A8K594 (cDNA FLJ77256, highly similar to Homo sapiens SH3-domain binding protein 4 (SH3BP4), mRNA), Homo sapiens

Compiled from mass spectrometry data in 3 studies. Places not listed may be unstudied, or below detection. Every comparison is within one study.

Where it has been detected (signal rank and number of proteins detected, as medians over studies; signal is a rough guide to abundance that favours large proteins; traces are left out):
- gingival fibroblasts (Homo sapiens with Human alphaherpesvirus 1): no. 920 of 5200 (1 study)
- coronary artery smooth muscle cells: no. 1700 of 4000 (1 study)
- T24 cells: no. 3000 of 5700 (1 study)